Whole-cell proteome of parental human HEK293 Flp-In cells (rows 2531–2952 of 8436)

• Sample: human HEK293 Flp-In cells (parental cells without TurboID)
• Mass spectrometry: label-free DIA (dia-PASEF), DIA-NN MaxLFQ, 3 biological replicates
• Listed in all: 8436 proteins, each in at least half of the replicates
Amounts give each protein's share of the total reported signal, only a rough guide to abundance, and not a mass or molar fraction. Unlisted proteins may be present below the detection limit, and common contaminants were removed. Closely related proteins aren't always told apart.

2531. CDK5RAP3 [Q96JB5]; 79 ppm
2532. MRPS17 [Q9Y2R5]; 79 ppm
2533. NCDN [Q9UBB6]; 79 ppm
2534. RAB11FIP1 [Q6WKZ4]; 79 ppm
2535. BPNT2 [Q9NX62]; 79 ppm
2536. MRPS24 [Q96EL2]; 79 ppm
2537. PUSL1 [Q8N0Z8]; 78 ppm
2538. PAWR [Q96IZ0]; 78 ppm
2539. TARS2 [Q9BW92]; 78 ppm
2540. ATP6V1F [Q16864]; 78 ppm
2541. ACADVL [P49748]; 78 ppm
2542. RBBP5 [Q15291]; 78 ppm
2543. LRRC41 [Q15345]; 78 ppm
2544. DCAF8 [Q5TAQ9]; 78 ppm
2545. ISOC2 [Q96AB3]; 78 ppm
2546. GALM [Q96C23]; 78 ppm
2547. MACROH2A2 [Q9P0M6]; 78 ppm
2548. ANXA4 [P09525]; 78 ppm
2549. NAA16 [Q6N069]; 78 ppm
2550. CDH2 [P19022]; 78 ppm
2551. CARMIL2 [Q6F5E8]; 78 ppm
2552. WDR4 [P57081]; 78 ppm
2553. CSTF2T [Q9H0L4]; 78 ppm
2554. NFS1 [Q9Y697]; 78 ppm
2555. PRKACA [P17612]; 78 ppm
2556. UBR7 [Q8N806]; 78 ppm
2557. NUP153 [P49790]; 78 ppm
2558. POR [P16435]; 78 ppm
2559. HEXIM1 [O94992]; 78 ppm
2560. CDK11B [P21127]; 78 ppm
2561. TRRAP [Q9Y4A5]; 78 ppm
2562. UTP20 [O75691]; 78 ppm
2563. SMG6 [Q86US8]; 77 ppm
2564. TUBGCP2 [Q9BSJ2]; 77 ppm
2565. PANK4 [Q9NVE7]; 77 ppm
2566. TMX3 [Q96JJ7]; 77 ppm
2567. TCF20 [Q9UGU0]; 77 ppm
2568. C2CD5 [Q86YS7]; 77 ppm
2569. SCO1 [O75880]; 77 ppm
2570. POMGNT1 [Q8WZA1]; 77 ppm
2571. MAVS [Q7Z434]; 77 ppm
2572. MFAP1 [P55081]; 77 ppm
2573. TTC13 [Q8NBP0]; 77 ppm
2574. GTF3C3 [Q9Y5Q9]; 77 ppm
2575. MPHOSPH9 [Q99550]; 77 ppm
2576. KIF23 [Q02241]; 77 ppm
2577. SCRN1 [Q12765]; 77 ppm
2578. MTX1 [Q13505]; 77 ppm
2579. PIH1D1 [Q9NWS0]; 77 ppm
2580. CCNA2 [P20248]; 77 ppm
2581. MAPK14 [Q16539]; 77 ppm
2582. MED17 [Q9NVC6]; 77 ppm
2583. SLTM [Q9NWH9]; 77 ppm
2584. RMDN3 [Q96TC7]; 77 ppm
2585. FRYL [O94915]; 77 ppm
2586. GALE [Q14376]; 76 ppm
2587. MRPS5 [P82675]; 76 ppm
2588. TNRC6B [Q9UPQ9]; 76 ppm
2589. MRPS30 [Q9NP92]; 76 ppm
2590. ACBD7 [Q8N6N7]; 76 ppm
2591. MRPS33 [Q9Y291]; 76 ppm
2592. PRRC1 [Q96M27]; 76 ppm
2593. MRPS15 [P82914]; 76 ppm
2594. ORC3 [Q9UBD5]; 76 ppm
2595. DCTN4 [Q9UJW0]; 76 ppm
2596. PLEKHG1 [Q9ULL1]; 76 ppm
2597. SENP3 [Q9H4L4]; 76 ppm
2598. SLC30A7 [Q8NEW0]; 76 ppm
2599. EPB41 [P11171]; 76 ppm
2600. PKN1 [Q16512]; 76 ppm
2601. ARMT1 [Q9H993]; 76 ppm
2602. RALGAPB [Q86X10]; 76 ppm
2603. EVI5 [O60447]; 76 ppm
2604. ALCAM [Q13740]; 76 ppm
2605. POLE [Q07864]; 76 ppm
2606. PUM1 [Q14671]; 76 ppm
2607. OXSR1 [O95747]; 76 ppm
2608. RCOR1 [Q9UKL0]; 76 ppm
2609. MRPL20 [Q9BYC9]; 76 ppm
2610. ALG1 [Q9BT22]; 76 ppm
2611. MYO1B [O43795]; 75 ppm
2612. STXBP3 [O00186]; 75 ppm
2613. NDUFA6 [P56556]; 75 ppm
2614. GALNT2 [Q10471]; 75 ppm
2615. RER1 [O15258]; 75 ppm
2616. CARS1 [P49589]; 75 ppm
2617. NOL9 [Q5SY16]; 75 ppm
2618. UQCC2 [Q9BRT2]; 75 ppm
2619. TSEN34 [Q9BSV6]; 75 ppm
2620. QRSL1 [Q9H0R6]; 75 ppm
2621. BDH2 [Q9BUT1]; 75 ppm
2622. PAAF1 [Q9BRP4]; 75 ppm
2623. CADM1 [Q9BY67]; 75 ppm
2624. NUP188 [Q5SRE5]; 75 ppm
2625. LLGL1 [Q15334]; 75 ppm
2626. TTC1 [Q99614]; 75 ppm
2627. IRF2BP2 [Q7Z5L9]; 75 ppm
2628. IKBIP [Q70UQ0]; 75 ppm
2629. CCDC25 [Q86WR0]; 75 ppm
2630. PPP4R3A [Q6IN85]; 75 ppm
2631. CHML [P26374]; 75 ppm
2632. SMARCB1 [Q12824]; 75 ppm
2633. SNTB2 [Q13425]; 75 ppm
2634. EHD4 [Q9H223]; 75 ppm
2635. THOC6 [Q86W42]; 75 ppm
2636. MSI1 [O43347]; 75 ppm
2637. MRPL16 [Q9NX20]; 75 ppm
2638. CKS1B [P61024]; 74 ppm
2639. TOR1AIP1 [Q5JTV8]; 74 ppm
2640. ABI1 [Q8IZP0]; 74 ppm
2641. GNL2 [Q13823]; 74 ppm
2642. SMARCC1 [Q92922]; 74 ppm
2643. EEF1A2 [Q05639]; 74 ppm
2644. IPO11 [Q9UI26]; 74 ppm
2645. ZNF703 [Q9H7S9]; 74 ppm
2646. NUDT3 [O95989]; 74 ppm
2647. TK1 [P04183]; 74 ppm
2648. VAMP8 [Q9BV40]; 74 ppm
2649. GPS2 [Q13227]; 74 ppm
2650. TTC4 [O95801]; 74 ppm
2651. SUPT4H1 [P63272]; 74 ppm
2652. ADIPOR1 [Q96A54]; 74 ppm
2653. AFF1 [P51825]; 74 ppm
2654. MBD2 [Q9UBB5]; 74 ppm
2655. GATAD2A [Q86YP4]; 74 ppm
2656. CRTAP [O75718]; 74 ppm
2657. TFCP2 [Q12800]; 74 ppm
2658. CHMP1B [Q7LBR1]; 74 ppm
2659. MRPL38 [Q96DV4]; 74 ppm
2660. PRC1 [O43663]; 73 ppm
2661. BCAT2 [O15382]; 73 ppm
2662. UBE2G1 [P62253]; 73 ppm
2663. POLR2A [P24928]; 73 ppm
2664. TRAF3IP1 [Q8TDR0]; 73 ppm
2665. ELP1 [O95163]; 73 ppm
2666. DCTN5 [Q9BTE1]; 73 ppm
2667. ZNF598 [Q86UK7]; 73 ppm
2668. ZFYVE1 [Q9HBF4]; 73 ppm
2669. MRPL3 [P09001]; 73 ppm
2670. BRI3BP [Q8WY22]; 73 ppm
2671. MTOR [P42345]; 73 ppm
2672. PICALM [Q13492]; 73 ppm
2673. TTC33 [Q6PID6]; 73 ppm
2674. NCLN [Q969V3]; 73 ppm
2675. UNG [P13051]; 73 ppm
2676. PLCB3 [Q01970]; 73 ppm
2677. PCID2 [Q5JVF3]; 73 ppm
2678. F11R [Q9Y624]; 72 ppm
2679. APPL1 [Q9UKG1]; 72 ppm
2680. SUCLG2 [Q96I99]; 72 ppm
2681. POLA1 [P09884]; 72 ppm
2682. MRPL28 [Q13084]; 72 ppm
2683. JMJD6 [Q6NYC1]; 72 ppm
2684. IKBKB [O14920]; 72 ppm
2685. HMCES [Q96FZ2]; 72 ppm
2686. MTCH2 [Q9Y6C9]; 72 ppm
2687. CNNM3 [Q8NE01]; 72 ppm
2688. PPM1F [P49593]; 72 ppm
2689. THUMPD3 [Q9BV44]; 72 ppm
2690. BROX [Q5VW32]; 72 ppm
2691. PAGR1 [Q9BTK6]; 72 ppm
2692. MLF2 [Q15773]; 72 ppm
2693. SETD3 [Q86TU7]; 72 ppm
2694. PDZD8 [Q8NEN9]; 72 ppm
2695. UBA5 [Q9GZZ9]; 72 ppm
2696. NELFB [Q8WX92]; 72 ppm
2697. CCDC43 [Q96MW1]; 72 ppm
2698. MRPL23 [Q16540]; 72 ppm
2699. COX7A2L [O14548]; 72 ppm
2700. NUFIP2 [Q7Z417]; 72 ppm
2701. NAPG [Q99747]; 72 ppm
2702. CCDC22 [O60826]; 72 ppm
2703. STX4 [Q12846]; 72 ppm
2704. MAZ [P56270]; 72 ppm
2705. HARS2 [P49590]; 72 ppm
2706. VPS4A [Q9UN37]; 72 ppm
2707. OSTC [Q9NRP0]; 72 ppm
2708. SLC25A12 [O75746]; 71 ppm
2709. UBE2H [P62256]; 71 ppm
2710. TKFC [Q3LXA3]; 71 ppm
2711. ITSN1 [Q15811]; 71 ppm
2712. NACC1 [Q96RE7]; 71 ppm
2713. LDLR [P01130]; 71 ppm
2714. RNF114 [Q9Y508]; 71 ppm
2715. HTRA2 [O43464]; 71 ppm
2716. GADD45GIP1 [Q8TAE8]; 71 ppm
2717. FDXR [P22570]; 71 ppm
2718. GOLGA4 [Q13439]; 71 ppm
2719. DCUN1D1 [Q96GG9]; 71 ppm
2720. BRD3 [Q15059]; 71 ppm
2721. P4HA1 [P13674]; 71 ppm
2722. SPTLC2 [O15270]; 71 ppm
2723. GINS1 [Q14691]; 71 ppm
2724. TFIP11 [Q9UBB9]; 71 ppm
2725. HK2 [P52789]; 71 ppm
2726. ACSL4 [O60488]; 71 ppm
2727. STT3B [Q8TCJ2]; 71 ppm
2728. MACF1 [Q9UPN3]; 71 ppm
2729. ESF1 [Q9H501]; 71 ppm
2730. LGMN [Q99538]; 71 ppm
2731. DNM1 [Q05193]; 71 ppm
2732. AATF [Q9NY61]; 71 ppm
2733. POGLUT3 [Q7Z4H8]; 71 ppm
2734. PRPSAP1 [Q14558]; 71 ppm
2735. OIP5 [O43482]; 71 ppm
2736. LPCAT3 [Q6P1A2]; 71 ppm
2737. RAB5A [P20339]; 70 ppm
2738. IPO8 [O15397]; 70 ppm
2739. NBN [O60934]; 70 ppm
2740. MIX23 [Q4VC31]; 70 ppm
2741. PRKCQ [Q04759]; 70 ppm
2742. NPC2 [P61916]; 70 ppm
2743. SPAST [Q9UBP0]; 70 ppm
2744. YEATS4 [O95619]; 70 ppm
2745. PPP1R12A [O14974]; 70 ppm
2746. PIGK [Q92643]; 70 ppm
2747. MAP7 [Q14244]; 70 ppm
2748. C15orf40 [Q8WUR7]; 70 ppm
2749. OSBPL1A [Q9BXW6]; 70 ppm
2750. DPY30 [Q9C005]; 70 ppm
2751. ATP13A1 [Q9HD20]; 70 ppm
2752. AP1S2 [P56377]; 70 ppm
2753. BCKDK [O14874]; 70 ppm
2754. GPD1L [Q8N335]; 70 ppm
2755. PNKP [Q96T60]; 70 ppm
2756. CASP8 [Q14790]; 70 ppm
2757. IGF2R [P11717]; 70 ppm
2758. CAMK4 [Q16566]; 70 ppm
2759. AGPAT1 [Q99943]; 70 ppm
2760. ARRB2 [P32121]; 70 ppm
2761. POLR2F [P61218]; 70 ppm
2762. NUDT12 [Q9BQG2]; 70 ppm
2763. GIT1 [Q9Y2X7]; 70 ppm
2764. PRKAG1 [P54619]; 70 ppm
2765. PPCS [Q9HAB8]; 70 ppm
2766. SYNGR2 [O43760]; 69 ppm
2767. SH3BGRL [O75368]; 69 ppm
2768. RABGAP1 [Q9Y3P9]; 69 ppm
2769. MTA3 [Q9BTC8]; 69 ppm
2770. ATP6AP1 [Q15904]; 69 ppm
2771. ZBTB33 [Q86T24]; 69 ppm
2772. PDLIM3 [Q53GG5]; 69 ppm
2773. MRPL48 [Q96GC5]; 69 ppm
2774. MPP1 [Q00013]; 69 ppm
2775. PGM2L1 [Q6PCE3]; 69 ppm
2776. KIF1C [O43896]; 69 ppm
2777. SYF2 [O95926]; 69 ppm
2778. CETN2 [P41208]; 69 ppm
2779. MRPS25 [P82663]; 69 ppm
2780. EXOC8 [Q8IYI6]; 69 ppm
2781. AACS [Q86V21]; 69 ppm
2782. QSER1 [Q2KHR3]; 69 ppm
2783. MPG [P29372]; 69 ppm
2784. CLPTM1L [Q96KA5]; 69 ppm
2785. KDM1A [O60341]; 69 ppm
2786. ALG5 [Q9Y673]; 69 ppm
2787. ILK [Q13418]; 69 ppm
2788. MVK [Q03426]; 69 ppm
2789. RCCD1 [A6NED2]; 69 ppm
2790. KPTN [Q9Y664]; 69 ppm
2791. HECTD3 [Q5T447]; 69 ppm
2792. SUGP2 [Q8IX01]; 69 ppm
2793. DYRK1B [Q9Y463]; 69 ppm
2794. UQCRH [P07919]; 69 ppm
2795. RNF126 [Q9BV68]; 69 ppm
2796. OXA1L [Q15070]; 68 ppm
2797. EGLN1 [Q9GZT9]; 68 ppm
2798. NCAPH2 [Q6IBW4]; 68 ppm
2799. EED [O75530]; 68 ppm
2800. DNTTIP2 [Q5QJE6]; 68 ppm
2801. ACAD11 [Q709F0]; 68 ppm
2802. EIF2B4 [Q9UI10]; 68 ppm
2803. GNB1L [Q9BYB4]; 68 ppm
2804. HECTD1 [Q9ULT8]; 68 ppm
2805. PYM1 [Q9BRP8]; 68 ppm
2806. PPP2R5C [Q13362]; 68 ppm
2807. PTK7 [Q13308]; 68 ppm
2808. SPECC1 [Q5M775]; 68 ppm
2809. SNF8 [Q96H20]; 68 ppm
2810. BAG3 [O95817]; 68 ppm
2811. PYCR1 [P32322]; 68 ppm
2812. DDX41 [Q9UJV9]; 68 ppm
2813. OTUD6B [Q8N6M0]; 68 ppm
2814. FECH [P22830]; 68 ppm
2815. ALDH4A1 [P30038]; 68 ppm
2816. FBXO22 [Q8NEZ5]; 68 ppm
2817. DDA1 [Q9BW61]; 68 ppm
2818. NDUFB8 [O95169]; 68 ppm
2819. MRM3 [Q9HC36]; 68 ppm
2820. ARIH1 [Q9Y4X5]; 67 ppm
2821. POLA2 [Q14181]; 67 ppm
2822. DCUN1D4 [Q92564]; 67 ppm
2823. MINPP1 [Q9UNW1]; 67 ppm
2824. PARG [Q86W56]; 67 ppm
2825. DPH5 [Q9H2P9]; 67 ppm
2826. XRCC4 [Q13426]; 67 ppm
2827. WRNIP1 [Q96S55]; 67 ppm
2828. STRBP [Q96SI9]; 67 ppm
2829. NEDD1 [Q8NHV4]; 67 ppm
2830. ACOT1 [Q86TX2]; 67 ppm
2831. COX15 [Q7KZN9]; 67 ppm
2832. IFT25 [Q9Y547]; 67 ppm
2833. PLXNB2 [O15031]; 67 ppm
2834. ACOX1 [Q15067]; 67 ppm
2835. MTR [Q99707]; 67 ppm
2836. KNOP1 [Q1ED39]; 67 ppm
2837. DPH2 [Q9BQC3]; 67 ppm
2838. SRPK2 [P78362]; 67 ppm
2839. TBL1XR1 [Q9BZK7]; 67 ppm
2840. NCBP2 [P52298]; 67 ppm
2841. PPP4R2 [Q9NY27]; 67 ppm
2842. QSOX2 [Q6ZRP7]; 67 ppm
2843. CYB5R1 [Q9UHQ9]; 67 ppm
2844. ABR [Q12979]; 67 ppm
2845. CNOT8 [Q9UFF9]; 67 ppm
2846. B2M [P61769]; 67 ppm
2847. RANBP6 [O60518]; 67 ppm
2848. TLE1 [Q04724]; 67 ppm
2849. GNB4 [Q9HAV0]; 67 ppm
2850. EDC3 [Q96F86]; 66 ppm
2851. FANCD2 [Q9BXW9]; 66 ppm
2852. GTF2B [Q00403]; 66 ppm
2853. OSBPL8 [Q9BZF1]; 66 ppm
2854. MRPL1 [Q9BYD6]; 66 ppm
2855. ZNF687 [Q8N1G0]; 66 ppm
2856. MRPS21 [P82921]; 66 ppm
2857. MRPL14 [Q6P1L8]; 66 ppm
2858. LARP7 [Q4G0J3]; 66 ppm
2859. PVR [P15151]; 66 ppm
2860. SRR [Q9GZT4]; 66 ppm
2861. PHIP [Q8WWQ0]; 66 ppm
2862. DYNLT1 [P63172]; 66 ppm
2863. CD9 [P21926]; 66 ppm
2864. CCP110 [O43303]; 66 ppm
2865. GAN [Q9H2C0]; 66 ppm
2866. SNUPN [O95149]; 66 ppm
2867. SQSTM1 [Q13501]; 66 ppm
2868. CDC23 [Q9UJX2]; 66 ppm
2869. TLE5 [Q08117]; 66 ppm
2870. CARS2 [Q9HA77]; 66 ppm
2871. TMEM256 [Q8N2U0]; 65 ppm
2872. UQCC6 [Q69YU5]; 65 ppm
2873. MKRN2 [Q9H000]; 65 ppm
2874. RTL8A [Q9BWD3]; 65 ppm
2875. RPP25L [Q8N5L8]; 65 ppm
2876. TMED7 [Q9Y3B3]; 65 ppm
2877. GEMIN6 [Q8WXD5]; 65 ppm
2878. C9orf78 [Q9NZ63]; 65 ppm
2879. CCDC88A [Q3V6T2]; 65 ppm
2880. ERGIC1 [Q969X5]; 65 ppm
2881. TXN2 [Q99757]; 65 ppm
2882. MRPL18 [Q9H0U6]; 65 ppm
2883. AMOTL1 [Q8IY63]; 65 ppm
2884. MSH3 [P20585]; 65 ppm
2885. CD47 [Q08722]; 65 ppm
2886. FBXO17 [Q96EF6]; 65 ppm
2887. FLII [Q13045]; 65 ppm
2888. FAR1 [Q8WVX9]; 65 ppm
2889. RPP30 [P78346]; 65 ppm
2890. DYNC2H1 [Q8NCM8]; 65 ppm
2891. DBT [P11182]; 65 ppm
2892. CAMK2B [Q13554]; 65 ppm
2893. NR2C2 [P49116]; 65 ppm
2894. PTPN13 [Q12923]; 65 ppm
2895. KIAA2013 [Q8IYS2]; 65 ppm
2896. PTGES2 [Q9H7Z7]; 65 ppm
2897. MCAT [Q8IVS2]; 65 ppm
2898. LRRFIP1 [Q32MZ4]; 65 ppm
2899. TXNL4A [P83876]; 65 ppm
2900. EMC2 [Q15006]; 65 ppm
2901. SLC25A24 [Q6NUK1]; 65 ppm
2902. TP53BP2 [Q13625]; 65 ppm
2903. INTS1 [Q8N201]; 65 ppm
2904. ERI3 [O43414]; 65 ppm
2905. LYPLAL1 [Q5VWZ2]; 65 ppm
2906. MIPEP [Q99797]; 65 ppm
2907. LPCAT1 [Q8NF37]; 65 ppm
2908. ORC5 [O43913]; 65 ppm
2909. WDR48 [Q8TAF3]; 65 ppm
2910. IFT27 [Q9BW83]; 65 ppm
2911. DOCK7 [Q96N67]; 65 ppm
2912. STRN [O43815]; 64 ppm
2913. POLR1G [O15446]; 64 ppm
2914. TASOR [Q9UK61]; 64 ppm
2915. TNPO2 [O14787]; 64 ppm
2916. LZTFL1 [Q9NQ48]; 64 ppm
2917. LTN1 [O94822]; 64 ppm
2918. MAPRE2 [Q15555]; 64 ppm
2919. NUDCD3 [Q8IVD9]; 64 ppm
2920. PIK3R1 [P27986]; 64 ppm
2921. TM9SF4 [Q92544]; 64 ppm
2922. FRG1 [Q14331]; 64 ppm
2923. NOL8 [Q76FK4]; 64 ppm
2924. GBA1 [P04062]; 64 ppm
2925. YLPM1 [P49750]; 64 ppm
2926. ELOVL5 [Q9NYP7]; 64 ppm
2927. GUK1 [Q16774]; 64 ppm
2928. ERICH1 [Q86X53]; 64 ppm
2929. BLTP3B [A0JNW5]; 64 ppm
2930. POLD2 [P49005]; 64 ppm
2931. TRABD [Q9H4I3]; 64 ppm
2932. HERC5 [Q9UII4]; 64 ppm
2933. NTHL1 [P78549]; 64 ppm
2934. NDUFB6 [O95139]; 64 ppm
2935. GPAA1 [O43292]; 64 ppm
2936. PYCR3 [Q53H96]; 64 ppm
2937. MRGBP [Q9NV56]; 64 ppm
2938. DHX38 [Q92620]; 64 ppm
2939. MAGED2 [Q9UNF1]; 64 ppm
2940. SNX12 [Q9UMY4]; 64 ppm
2941. CCDC92 [Q53HC0]; 64 ppm
2942. POLR2D [O15514]; 64 ppm
2943. ATXN7L3B [Q96GX2]; 64 ppm
2944. ATG3 [Q9NT62]; 64 ppm
2945. CCDC12 [Q8WUD4]; 64 ppm
2946. ARMC6 [Q6NXE6]; 64 ppm
2947. USP8 [P40818]; 63 ppm
2948. DNPEP [Q9ULA0]; 63 ppm
2949. EHMT2 [Q96KQ7]; 63 ppm
2950. LRP8 [Q14114]; 63 ppm
2951. STAM2 [O75886]; 63 ppm
2952. FSAF1 [Q8NDD1]; 63 ppm